**Neurospora crassa Pre-mRNA splicing factor (NCU01913)**

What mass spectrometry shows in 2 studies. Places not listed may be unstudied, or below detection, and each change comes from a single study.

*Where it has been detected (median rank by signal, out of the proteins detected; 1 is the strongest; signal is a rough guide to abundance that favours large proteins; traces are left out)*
conidia: rank 1200 of 3600 (1 study)
mycelium: rank 1500 of 3600 (1 study)
cultured cells: rank 2400 of 3600 (1 study)